## Glutathione peroxidase (GPX8), Sus scrofa

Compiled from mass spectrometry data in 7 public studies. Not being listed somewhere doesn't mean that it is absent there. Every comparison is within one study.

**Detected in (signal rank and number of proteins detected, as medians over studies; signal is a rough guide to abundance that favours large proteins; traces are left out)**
- pancreas | rank 1700 of 6900 (1 study)
- granulosa cells | rank 1700 of 3700 (2 studies, 1500 to 2000)
- longissimus dorsi muscle | rank 3000 of 5100 (1 study)
- left atrium | rank 3600 of 5200 (1 study)
- pancreatic ductal organoids | rank 5700 of 8300 (1 study)

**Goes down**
- 240 days vs 60 days of age — backfat of Ningxiang barrow pigs — 1.3-fold (n=3)
- 360 days vs 60 days of age — backfat of Ningxiang barrow pigs — 1.4-fold (n=3)
- 6 months vs 0 months old, small-body Lijiang pigs — longissimus dorsi muscle of small-body Lijiang pigs — 1.8-fold (n=3)